Pyridoxal phosphate homeostasis protein (F09E5.8), Caenorhabditis elegans

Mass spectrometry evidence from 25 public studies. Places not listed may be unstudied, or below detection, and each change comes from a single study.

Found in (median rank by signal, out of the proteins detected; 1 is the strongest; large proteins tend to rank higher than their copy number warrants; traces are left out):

  young adult	rank 1100 of 4900 (1 study)
  dauer larva	rank 900 of 3100 (1 study)
  adult worm	rank 850 of 2100 (1 study)
  L4 larva	rank 1600 of 6000 (1 study)
  larva	rank 1200 of 3300 (1 study)
  whole animal	rank 1700 of 4700 (4 studies, 660 to 2900)
  whole body	rank 1900 of 5100 (9 studies, middle half 910 to 2400)
  whole organism	rank 1900 of 4500 (5 studies, 1300 to 2600)
  gravid adult	rank 2000 of 3400 (1 study)

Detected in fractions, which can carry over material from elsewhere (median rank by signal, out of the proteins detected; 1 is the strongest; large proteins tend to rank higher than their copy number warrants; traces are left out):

  whole-animal lysate, soluble fraction	rank 840 of 4000 (1 study)

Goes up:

  ufd-3 mutant vs wild type — whole Caenorhabditis elegans worms — 1.5x (n=3)

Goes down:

  adult day 10 vs adult day 1 — single whole adult Caenorhabditis elegans worms — 2.2x (n=10)
  adult day 5 vs adult day 1 — single whole adult Caenorhabditis elegans worms — 2x (n=11)
  cisplatin (300 ug/ml, 6 h) vs untreated, in sek-1 mutants — 1-day-old adult Caenorhabditis elegans sek-1 mutant worms — 1.4x (n=4)

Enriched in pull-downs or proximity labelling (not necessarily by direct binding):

  SUTU-7::TurboID pull-down vs rab-3 promoter TurboID control pull-down — streptavidin pull-downs from whole-worm lysates of Caenorhabditis elegans — 25x (n=3)